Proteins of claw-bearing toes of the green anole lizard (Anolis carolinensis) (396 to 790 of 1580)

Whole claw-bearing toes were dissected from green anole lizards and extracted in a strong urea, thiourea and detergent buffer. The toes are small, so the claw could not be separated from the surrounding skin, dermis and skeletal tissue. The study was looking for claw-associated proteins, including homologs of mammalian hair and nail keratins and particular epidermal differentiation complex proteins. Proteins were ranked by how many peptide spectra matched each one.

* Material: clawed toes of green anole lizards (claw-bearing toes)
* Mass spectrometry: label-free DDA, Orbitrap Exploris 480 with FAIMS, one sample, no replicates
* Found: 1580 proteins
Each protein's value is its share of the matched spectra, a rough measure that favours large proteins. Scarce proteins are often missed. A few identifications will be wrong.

396. LOC100567606 – Serpin domain-containing protein; 0.061%
397. tns1 – Tensin 1; 0.061%
398. CNP – 2',3'-cyclic-nucleotide 3'-phosphodiesterase; 0.061%
399. ALDH7A1 – aldehyde dehydrogenase (NAD(+)); 0.061%
400. PAICS – PurE domain-containing protein; 0.061%
401. pdha1 – Pyruvate dehydrogenase E1 component subunit alpha; 0.061%
402. rpl10a – Ribosomal protein; 0.061%
403. NSFL1C – NSFL1 cofactor p47; 0.061%
404. LOC100566861 – Histone H2A; 0.061%
405. LOC100562605; 0.061%
406. H9G7M9 – phosphoribosylformylglycinamidine synthase; 0.061%
407. EPB41L2 – Erythrocyte membrane protein band 4.1 like 2; 0.061%
408. SERPINB5 – Serpin family B member 5; 0.061%
409. znf185 – LIM zinc-binding domain-containing protein; 0.061%
410. tubb1 – Tubulin beta chain; 0.061%
411. YWHAB – Tyrosine 3-monooxygenase/tryptophan 5-monooxygenase activation protein beta; 0.061%
412. DLD – Dihydrolipoyl dehydrogenase; 0.056%
413. PTK7 – Protein tyrosine kinase 7 (inactive); 0.056%
414. EIF3B – Eukaryotic translation initiation factor 3 subunit B; 0.056%
415. ddx39a – RNA helicase; 0.056%
416. C8B – Complement component C8 beta chain; 0.056%
417. A0A803TSC2 – HECT-type E3 ubiquitin transferase; 0.056%
418. VWF – von Willebrand factor; 0.056%
419. A0A803TPH1 – Uncharacterized protein; 0.056%
420. DNM1L – Dynamin-1-like protein; 0.056%
421. G1KSH5 – RRM domain-containing protein; 0.056%
422. AP1B1 – AP complex subunit beta; 0.056%
423. UGP2 – UTP--glucose-1-phosphate uridylyltransferase; 0.056%
424. CKAP4 – Cytoskeleton associated protein 4; 0.056%
425. ACAT1 – acetyl-CoA C-acetyltransferase; 0.056%
426. H9GE59 – Uncharacterized protein; 0.056%
427. ENO2 – phosphopyruvate hydratase; 0.056%
428. ADD1 – Adducin 1; 0.056%
429. ddx39b – Spliceosome RNA helicase DDX39B; 0.056%
430. STAT3 – Signal transducer and activator of transcription; 0.056%
431. UNC45A – Unc-45 myosin chaperone A; 0.056%
432. fam83h – FAM83 N-terminal domain-containing protein; 0.056%
433. UGGT1 – UDP-glucose glycoprotein glucosyltransferase 1; 0.056%
434. RPS27A – Ubiquitin-ribosomal protein eS31 fusion protein; 0.056%
435. LOC100554762 – RRM domain-containing protein; 0.056%
436. ARF3 – ADP-ribosylation factor; 0.056%
437. LOC100563683 – 17-beta-hydroxysteroid dehydrogenase 14; 0.056%
438. LOC100566382 – Catalase; 0.056%
439. HAPLN1 – Hyaluronan and proteoglycan link protein 1; 0.056%
440. pgam1 – Phosphoglycerate mutase; 0.056%
441. CAVIN1 – Caveolae associated protein 1; 0.056%
442. CALD1 – Caldesmon 1; 0.056%
443. LOC100556619 – Uridine 5'-monophosphate synthase; 0.056%
444. G1KL40 – Septin-type G domain-containing protein; 0.056%
445. hspb6 – SHSP domain-containing protein; 0.056%
446. AP2A2 – AP-2 complex subunit alpha; 0.056%
447. PPP2R2D – Serine/threonine-protein phosphatase 2A 55 kDa regulatory subunit B; 0.056%
448. XPO1 – Exportin 1; 0.056%
449. GARS1 – Glycine--tRNA ligase; 0.056%
450. A0A803TM46 – Alpha-1,4 glucan phosphorylase; 0.056%
451. MRC2 – Mannose receptor C type 2; 0.056%
452. LAMA5 – Laminin subunit alpha 5; 0.056%
453. ankfy1 – Ankyrin repeat and FYVE domain containing 1; 0.056%
454. copb1 – Coatomer subunit beta; 0.056%
455. efemp1 – EGF containing fibulin extracellular matrix protein 1; 0.056%
456. hnrnpa1 – RRM domain-containing protein; 0.056%
457. gsr – Glutathione reductase; 0.051%
458. SEPTIN8 – Septin; 0.051%
459. CORO1B – Coronin; 0.051%
460. SLC25A5 – ADP/ATP translocase; 0.051%
461. nudt9 – Nudix hydrolase domain-containing protein; 0.051%
462. MTHFD1 – C-1-tetrahydrofolate synthase, cytoplasmic; 0.051%
463. kars1 – Lysine--tRNA ligase; 0.051%
464. LOR2; 0.051%
465. H9GCD9 – Myosin tail domain-containing protein; 0.051%
466. LOC100557286 – Carboxylesterase type B domain-containing protein; 0.051%
467. atl3 – GB1/RHD3-type G domain-containing protein; 0.051%
468. atp5f1c – ATP synthase subunit gamma; 0.051%
469. ACOT9 – Acyl-CoA thioesterase 9; 0.051%
470. SSB – Small RNA binding exonuclease protection factor La; 0.051%
471. PFKP – ATP-dependent 6-phosphofructokinase; 0.051%
472. pccb – Propionyl-CoA carboxylase beta chain, mitochondrial; 0.051%
473. H9GL65 – Ribosome receptor lysine/proline rich domain-containing protein; 0.051%
474. dbnl – Drebrin like; 0.051%
475. SARS1 – serine--tRNA ligase; 0.051%
476. lgals1 – Galectin; 0.051%
477. LOC100567162 – Deoxyribodipyrimidine photo-lyase; 0.051%
478. KPNB1 – Karyopherin subunit beta 1; 0.051%
479. H9GD78 – VWFA domain-containing protein; 0.051%
480. EMILIN2 – Elastin microfibril interfacer 2; 0.051%
481. H9GDE8 – Acidic leucine-rich nuclear phosphoprotein 32 family member; 0.051%
482. SEC23A – Protein transport protein SEC23; 0.051%
483. NARS1 – Asparagine--tRNA ligase, cytoplasmic; 0.051%
484. psmc4 – 26S proteasome regulatory subunit 6B; 0.051%
485. PSMC6 – Proteasome 26S subunit, ATPase 6; 0.051%
486. dctn1 – Dynactin subunit 1; 0.051%
487. A0A803SLC0 – Eukaryotic translation initiation factor 5A; 0.051%
488. H9GTU3 – Uncharacterized protein; 0.051%
489. A0A803TNJ9 – Electron transfer flavoprotein subunit alpha, mitochondrial; 0.051%
490. LOC103281372 – Perilipin; 0.051%
491. LOC100551724 – Core histone macro-H2A; 0.051%
492. LGALS3 – Galectin; 0.051%
493. rab2a – Ras-related protein Rab-2A; 0.051%
494. SERPINF1 – Serpin family F member 1; 0.051%
495. RPL6 – 60S ribosomal protein L6; 0.051%
496. EFTUD2 – 116 kDa U5 small nuclear ribonucleoprotein component; 0.051%
497. rpl5 – Large ribosomal subunit protein uL18 C-terminal eukaryotes domain-containing protein; 0.051%
498. FMOD – Fibromodulin; 0.051%
499. ruvbl2 – RuvB-like helicase; 0.051%
500. RUVBL1 – RuvB-like helicase; 0.051%
501. eif2s3 – protein-synthesizing GTPase; 0.051%
502. LOC100563880 – 17-beta-hydroxysteroid dehydrogenase 14; 0.051%
503. ALDH6A1 – methylmalonate-semialdehyde dehydrogenase (CoA acylating); 0.051%
504. H9GRN3 – EF-hand domain-containing protein; 0.051%
505. H9G942 – Ig-like domain-containing protein; 0.051%
506. KNG1 – Kininogen 1; 0.051%
507. H9G4D3 – Immunoglobulin heavy constant mu; 0.051%
508. VDAC1 – Voltage-dependent anion-selective channel protein 1; 0.051%
509. PPP1CA – Serine/threonine-protein phosphatase; 0.051%
510. NONO – Non-POU domain containing octamer binding; 0.051%
511. PCBP2 – Poly(rC) binding protein 2; 0.046%
512. RARS1 – Arginine--tRNA ligase, cytoplasmic; 0.046%
513. A0A803TGP2 – Dipeptidyl aminopeptidase III; 0.046%
514. LOC100560788 – C-type lectin domain-containing protein; 0.046%
515. NQO1 – NAD(P)H dehydrogenase [quinone] 1; 0.046%
516. PARVA – Parvin alpha; 0.046%
517. A0A803SN64 – Aminopeptidase; 0.046%
518. HMGB2 – High mobility group box 2; 0.046%
519. DDB1 – DNA damage-binding protein 1; 0.046%
520. ACADM – Medium-chain specific acyl-CoA dehydrogenase, mitochondrial; 0.046%
521. LOC100565228 – ADP-ribosylation factor; 0.046%
522. LOC100562775 – Histone H2A; 0.046%
523. HYOU1 – Hypoxia up-regulated protein 1; 0.046%
524. LOC100557878 – Carboxylesterase type B domain-containing protein; 0.046%
525. apex1 – DNA repair nuclease/redox regulator APEX1; 0.046%
526. LARS1 – leucine--tRNA ligase; 0.046%
527. KCTD12 – Potassium channel tetramerization domain containing 12; 0.046%
528. LOC100563852 – Amine oxidase; 0.046%
529. ATP2A2 – Calcium-transporting ATPase; 0.046%
530. IPO5 – Importin 5; 0.046%
531. psmd13 – 26S proteasome non-ATPase regulatory subunit 13; 0.046%
532. PAPSS1 – 3'-phosphoadenosine 5'-phosphosulfate synthase 1; 0.046%
533. A0A803TCX6 – Aldehyde dehydrogenase; 0.046%
534. ARHGAP1 – Rho GTPase activating protein 1; 0.046%
535. rpl3 – Large ribosomal subunit protein uL3; 0.046%
536. atp6v1b2 – Vacuolar proton pump subunit B; 0.046%
537. ALDOB – Fructose-bisphosphate aldolase; 0.046%
538. EIF3E – Eukaryotic translation initiation factor 3 subunit E; 0.046%
539. H9GBA0 – Pyruvate carboxylase; 0.046%
540. H9GA51 – Alkaline phosphatase; 0.046%
541. rpl8 – Large ribosomal subunit protein uL2; 0.046%
542. LOC100560406 – Deoxyribonuclease; 0.046%
543. polg2 – Probable ATP-dependent RNA helicase DDX5; 0.046%
544. GART – Trifunctional purine biosynthetic protein adenosine-3; 0.046%
545. EIF3I – Eukaryotic translation initiation factor 3 subunit I; 0.046%
546. hmgb1 – High mobility group box 1; 0.046%
547. LOC100553728 – Ferritin; 0.046%
548. LSP1 – Lymphocyte specific protein 1; 0.046%
549. PSMA7 – Proteasome subunit alpha type; 0.046%
550. RPL7 – Large ribosomal subunit protein uL30; 0.046%
551. A0A803TQK4 – ubiquitinyl hydrolase 1; 0.046%
552. EIF4A2 – Eukaryotic initiation factor 4A-II; 0.046%
553. G1KRF8 – 40S ribosomal protein S8; 0.046%
554. PPP2CB – Serine/threonine-protein phosphatase; 0.046%
555. PSMA1 – Proteasome 20S subunit alpha 1; 0.046%
556. ACTR2 – Actin related protein 2; 0.046%
557. ME2 – Malic enzyme; 0.046%
558. mat2a – S-adenosylmethionine synthase; 0.046%
559. H9GEY8 – Sushi domain-containing protein; 0.046%
560. LAP3 – Cytosol aminopeptidase; 0.046%
561. THBS1 – Thrombospondin 1; 0.046%
562. R4GB59 – D-arabinitol 2-dehydrogenase [ribulose-forming]; 0.046%
563. RPS13 – Small ribosomal subunit protein uS15; 0.046%
564. PPIB – Peptidyl-prolyl cis-trans isomerase; 0.046%
565. A0A803T130 – Ribosome receptor lysine/proline rich domain-containing protein; 0.046%
566. LOC100554253 – H15 domain-containing protein; 0.046%
567. ARHGDIA – Rho GDP-dissociation inhibitor 1; 0.046%
568. SNX2 – Sorting nexin-2; 0.046%
569. rcc1 – Regulator of chromosome condensation; 0.046%
570. dusp14 – Uncharacterized protein; 0.046%
571. CSE1L – Exportin-2; 0.046%
572. DNM1 – dynamin GTPase; 0.046%
573. AASS – Aminoadipate-semialdehyde synthase; 0.046%
574. A0A803TC21 – Eukaryotic peptide chain release factor GTP-binding subunit; 0.046%
575. LOC100551599 – Regucalcin; 0.046%
576. FBLN5 – Fibulin-5; 0.046%
577. FKBP4 – peptidylprolyl isomerase; 0.046%
578. H9GEC0 – Trifunctional enzyme subunit beta, mitochondrial; 0.046%
579. FAM120A – Family with sequence similarity 120A; 0.046%
580. SYNE3 – Spectrin repeat containing nuclear envelope family member 3; 0.046%
581. SERPINC1 – Serpin family C member 1; 0.041%
582. DSG2 – Desmoglein 2; 0.041%
583. SCUBE1 – Signal peptide, CUB domain and EGF like domain containing 1; 0.041%
584. CAPZA2 – F-actin-capping protein subunit alpha; 0.041%
585. RAB5B – small monomeric GTPase; 0.041%
586. DHX15 – RNA helicase; 0.041%
587. LOC100564936 – Galectin; 0.041%
588. A0A803TVL5 – NTR domain-containing protein; 0.041%
589. rab14 – Ras-related protein Rab-14; 0.041%
590. H9GMA9 – Glycoside hydrolase family 31 N-terminal domain-containing protein; 0.041%
591. EHD4 – EH domain containing 4; 0.041%
592. LVRN – Aminopeptidase; 0.041%
593. CAV1 – Caveolin-1; 0.041%
594. A0A803SRN8 – Carboxylic ester hydrolase; 0.041%
595. H9G7B1 – Dystonin; 0.041%
596. psmd7 – MPN domain-containing protein; 0.041%
597. LOC100566821 – Serpin domain-containing protein; 0.041%
598. GNAI3 – Guanine nucleotide-binding protein G(i) subunit alpha-3; 0.041%
599. MSH2 – DNA mismatch repair protein; 0.041%
600. PSMB1 – Proteasome subunit beta; 0.041%
601. SEPTIN10 – Septin-10; 0.041%
602. f2 – Prothrombin; 0.041%
603. csk – Tyrosine-protein kinase; 0.041%
604. LOC100556028 – Peptidase M20 dimerisation domain-containing protein; 0.041%
605. XRN2 – 5'-3' exoribonuclease; 0.041%
606. G1KIR3 – Guanine nucleotide-binding protein G(i) subunit alpha-2; 0.041%
607. idh3b – Isocitrate dehydrogenase; 0.041%
608. H9GE36 – Glucosidase II alpha subunit; 0.041%
609. A0A803TC16 – AIG1-type G domain-containing protein; 0.041%
610. ACTN2 – Actinin alpha 2; 0.041%
611. STRN3 – Striatin 3; 0.041%
612. prdx4 – thioredoxin-dependent peroxiredoxin; 0.041%
613. H9GIH5 – Carbonic anhydrase; 0.041%
614. CTTN – Cortactin; 0.041%
615. myo1d – Unconventional myosin-Id; 0.041%
616. H6PD – Hexose-6-phosphate dehydrogenase/glucose 1-dehydrogenase; 0.041%
617. PSMC1 – Proteasome 26S subunit, ATPase 1; 0.041%
618. APPL2 – Adaptor protein, phosphotyrosine interacting with PH domain and leucine zipper 2; 0.041%
619. RPS17 – Small ribosomal subunit protein eS17; 0.041%
620. HSD17B4 – Hydroxysteroid 17-beta dehydrogenase 4; 0.041%
621. VPS35 – Vacuolar protein sorting-associated protein 35; 0.041%
622. ALDH1A1 – aldehyde dehydrogenase (NAD(+)); 0.041%
623. LOC100552939 – alcohol dehydrogenase; 0.041%
624. H9GJG4 – Voltage-dependent anion-selective channel protein 3; 0.041%
625. ACAT2 – acetyl-CoA C-acetyltransferase; 0.041%
626. DYNC1I2 – Dynein cytoplasmic 1 intermediate chain 2; 0.041%
627. GMPS – GMP synthase (glutamine-hydrolyzing); 0.041%
628. EIF3D – Eukaryotic translation initiation factor 3 subunit D; 0.041%
629. st13 – STI1 domain-containing protein; 0.041%
630. PRKAR2A – cAMP-dependent protein kinase type II-alpha regulatory subunit; 0.041%
631. LOC100565934 – Peptidase S1 domain-containing protein; 0.041%
632. LOC100553289 – glutathione transferase; 0.041%
633. EPCAM – Epithelial cell adhesion molecule; 0.041%
634. VPS26A – VPS26, retromer complex component A; 0.041%
635. slc25a6 – ADP/ATP translocase; 0.041%
636. PSMD12 – Proteasome 26S subunit, non-ATPase 12; 0.041%
637. PPT1 – Palmitoyl-protein thioesterase 1; 0.041%
638. FKBP10 – peptidylprolyl isomerase; 0.041%
639. flot2 – Flotillin; 0.041%
640. MCCC2 – methylcrotonoyl-CoA carboxylase; 0.041%
641. H9GEB3 – ADF-H domain-containing protein; 0.041%
642. NME2 – Nucleoside diphosphate kinase; 0.041%
643. cavin2 – Caveolae associated protein 2; 0.041%
644. SERPIND1 – Serpin family D member 1; 0.041%
645. HNRNPU – Heterogeneous nuclear ribonucleoprotein U; 0.041%
646. eml2 – HELP domain-containing protein; 0.041%
647. napa – NSF attachment protein alpha; 0.041%
648. UQCRC1 – Ubiquinol-cytochrome c reductase core protein 1; 0.041%
649. G1KPX6 – RNA helicase; 0.035%
650. LMO7 – LIM domain 7; 0.035%
651. FBP1 – Fructose-1,6-bisphosphatase 1; 0.035%
652. SHMT2 – Serine hydroxymethyltransferase; 0.035%
653. APOA4 – Apolipoprotein A4; 0.035%
654. ARPC2 – Arp2/3 complex 34 kDa subunit; 0.035%
655. PDP1 – [Pyruvate dehydrogenase [acetyl-transferring]]-phosphatase 1, mitochondrial; 0.035%
656. LOC100561854 – medium-chain acyl-CoA ligase; 0.035%
657. H9GFD1 – Filamin C; 0.035%
658. YARS1 – Tyrosine--tRNA ligase; 0.035%
659. SPTB – Spectrin beta chain; 0.035%
660. phgdh – D-3-phosphoglycerate dehydrogenase; 0.035%
661. fh – Fumarate hydratase, mitochondrial; 0.035%
662. LOC100560095 – Coatomer subunit gamma; 0.035%
663. phb – Prohibitin; 0.035%
664. A0A803TNF5 – Ig-like domain-containing protein; 0.035%
665. H9G6U4 – LIM zinc-binding domain-containing protein; 0.035%
666. SHMT1 – Serine hydroxymethyltransferase; 0.035%
667. DLST – Dihydrolipoyllysine-residue succinyltransferase component of 2-oxoglutarate dehydrogenase complex, mitochondrial; 0.035%
668. ppp1cb – Serine/threonine-protein phosphatase; 0.035%
669. ptgs1 – Prostaglandin G/H synthase 1; 0.035%
670. NAP1L1 – Nucleosome assembly protein 1 like 1; 0.035%
671. MAPRE1 – Microtubule-associated protein RP/EB family member 1; 0.035%
672. psmb6 – Proteasome subunit beta; 0.035%
673. LOC100554570 – RRM domain-containing protein; 0.035%
674. GOT1 – Aspartate aminotransferase; 0.035%
675. RAN – GTP-binding nuclear protein Ran; 0.035%
676. rab18 – Ras-related protein Rab-18; 0.035%
677. VTN – Vitronectin; 0.035%
678. rab5c – small monomeric GTPase; 0.035%
679. SSRP1 – FACT complex subunit SSRP1; 0.035%
680. SERPINH1 – Serpin H1; 0.035%
681. MACROH2A1 – Core histone macro-H2A; 0.035%
682. AHCYL1 – Adenosylhomocysteinase like 1; 0.035%
683. CRYL1 – L-gulonate 3-dehydrogenase; 0.035%
684. NAP1L4 – Nucleosome assembly protein 1 like 4; 0.035%
685. ATP1B3 – Sodium/potassium-transporting ATPase subunit beta; 0.035%
686. LOC100553136 – alcohol dehydrogenase; 0.035%
687. METAP2 – Methionine aminopeptidase 2; 0.035%
688. RPS14 – Small ribosomal subunit protein uS11; 0.035%
689. ppia – Peptidyl-prolyl cis-trans isomerase; 0.035%
690. ADK – Adenosine kinase; 0.035%
691. rps16 – 40S ribosomal protein S16; 0.035%
692. prx – PDZ domain-containing protein; 0.035%
693. MEMO1 – Protein MEMO1; 0.035%
694. CRTAC1 – Cartilage acidic protein 1; 0.035%
695. NPFFR1 – inorganic diphosphatase; 0.035%
696. rps2 – Small ribosomal subunit protein uS5; 0.035%
697. SUCLA2 – Succinate--CoA ligase; 0.035%
698. FKBP9 – peptidylprolyl isomerase; 0.035%
699. rcn3 – EF-hand domain-containing protein; 0.035%
700. DDAH2 – Dimethylarginine dimethylaminohydrolase 2; 0.035%
701. A0A803TL83 – EF-hand domain-containing protein; 0.035%
702. H9GGH4 – Carboxylic ester hydrolase; 0.035%
703. ITGB1 – Integrin beta; 0.035%
704. HCFC1 – Host cell factor C1; 0.035%
705. PLBD1 – Phospholipase B-like; 0.035%
706. A0A803SQ24 – Tubulin-specific chaperone D; 0.035%
707. A0A803SVV1 – WAP domain-containing protein; 0.035%
708. R4GC56 – Sushi domain-containing protein; 0.035%
709. PNP – Purine nucleoside phosphorylase; 0.035%
710. DYNC1LI2 – Dynein light intermediate chain; 0.035%
711. SERPING1 – Serpin family G member 1; 0.035%
712. rpl10 – Large ribosomal subunit protein uL16; 0.035%
713. AGT – Angiotensinogen; 0.035%
714. H9GBE0 – BTB domain-containing protein; 0.035%
715. LOC100551876 – Cytochrome P450 family 8 subfamily B member 1; 0.035%
716. RAB5A – small monomeric GTPase; 0.035%
717. RTCB – RNA-splicing ligase RtcB homolog; 0.035%
718. LOC100567688 – carbonyl reductase (NADPH); 0.035%
719. lemd2 – LEM domain-containing protein; 0.035%
720. A0A803U0S6 – EF-hand domain-containing protein; 0.035%
721. H9GKH1 – Tropomyosin alpha-1 chain; 0.035%
722. ARL8A – ADP ribosylation factor like GTPase 8A; 0.035%
723. DGKA – Diacylglycerol kinase; 0.035%
724. FARSB – phenylalanine--tRNA ligase; 0.035%
725. A0A803TN73 – Tubulin/FtsZ GTPase domain-containing protein; 0.035%
726. LOC100555085 – Ribonuclease A-domain domain-containing protein; 0.035%
727. rps7 – 40S ribosomal protein S7; 0.035%
728. H9G636 – phosphopyruvate hydratase; 0.035%
729. A0A803TUW3 – Enolase N-terminal domain-containing protein; 0.035%
730. HK1 – Hexokinase-1; 0.035%
731. TWF2 – Twinfilin actin binding protein 2; 0.035%
732. RPL21 – 60S ribosomal protein L21; 0.035%
733. RAB1A – Ras-related protein Rab-1A; 0.035%
734. A0A803TBS8 – Annexin; 0.035%
735. pon2 – Paraoxonase; 0.035%
736. CYFIP1 – Cytoplasmic FMR1 interacting protein 1; 0.035%
737. BUB3 – Mitotic checkpoint protein BUB3; 0.035%
738. UCHL5 – Ubiquitin carboxyl-terminal hydrolase; 0.035%
739. SNX6 – Sorting nexin; 0.035%
740. itga5 – Uncharacterized protein; 0.035%
741. ANKRD13D – Ankyrin repeat domain 13D; 0.035%
742. PPP2R2A – Serine/threonine-protein phosphatase 2A 55 kDa regulatory subunit B; 0.035%
743. LOC107983365 – Epidermal differentiation protein; 0.035%
744. H9GTZ4 – Ig-like domain-containing protein; 0.035%
745. fus – FUS RNA binding protein; 0.035%
746. A0A803T5A2 – Ribonuclease A-domain domain-containing protein; 0.035%
747. A0A803TGT6 – Calponin-homology (CH) domain-containing protein; 0.035%
748. angptl7 – Fibrinogen C-terminal domain-containing protein; 0.035%
749. G1KE51 – Mannose receptor C-type 1; 0.035%
750. FAH – Fumarylacetoacetase; 0.035%
751. MCM3 – DNA replication licensing factor MCM3; 0.035%
752. RANBP2 – RAN binding protein 2; 0.035%
753. EIF3L – Eukaryotic translation initiation factor 3 subunit L; 0.035%
754. ARHGDIB – Rho GDP dissociation inhibitor beta; 0.035%
755. AP2M1 – AP-2 complex subunit mu; 0.035%
756. cpn1 – Peptidase M14 carboxypeptidase A domain-containing protein; 0.03%
757. RPN1 – Dolichyl-diphosphooligosaccharide--protein glycosyltransferase subunit 1; 0.03%
758. BPNT1 – 3'(2'),5'-bisphosphate nucleotidase 1; 0.03%
759. nucb1 – Nucleobindin-1; 0.03%
760. SIRT5 – NAD-dependent protein deacylase sirtuin-5, mitochondrial; 0.03%
761. ATP6V1H – V-type proton ATPase subunit H; 0.03%
762. A0A803TQE1 – Ig-like domain-containing protein; 0.03%
763. blvrb – Biliverdin reductase B; 0.03%
764. LOC100553479 – Dehydrogenase/reductase 4; 0.03%
765. MDH1 – Malate dehydrogenase; 0.03%
766. EIF4G2 – Eukaryotic translation initiation factor 4 gamma 2; 0.03%
767. HP1BP3 – Heterochromatin protein 1-binding protein 3; 0.03%
768. P4HA1 – Prolyl 4-hydroxylase subunit alpha-1; 0.03%
769. GLS – glutaminase; 0.03%
770. MX1 – MX dynamin like GTPase 1; 0.03%
771. FUBP1 – Far upstream element binding protein 1; 0.03%
772. PPP1CC – Serine/threonine-protein phosphatase; 0.03%
773. GNPDA2 – Glucosamine-6-phosphate isomerase; 0.03%
774. LOC100564162 – Histone H2A; 0.03%
775. LOC100563314 – Serpin domain-containing protein; 0.03%
776. sorbs1 – Sorbin and SH3 domain containing 1; 0.03%
777. hnrnpc – RRM domain-containing protein; 0.03%
778. IARS1 – isoleucine--tRNA ligase; 0.03%
779. puf60 – RRM domain-containing protein; 0.03%
780. prdx1 – Peroxiredoxin-1; 0.03%
781. SERPINB11 – Serpin family B member 11; 0.03%
782. G1KGB4 – UDP-glucose 6-dehydrogenase; 0.03%
783. RENBP – N-acylglucosamine 2-epimerase; 0.03%
784. A0A803SM77 – LEM domain-containing protein; 0.03%
785. cfi – Complement factor I; 0.03%
786. NAA15 – N-alpha-acetyltransferase 15, NatA auxiliary subunit; 0.03%
787. RPS20 – Small ribosomal subunit protein uS10; 0.03%
788. rpl9 – Large ribosomal subunit protein uL6; 0.03%
789. MAPK1 – Mitogen-activated protein kinase; 0.03%
790. MAPK14 – mitogen-activated protein kinase; 0.03%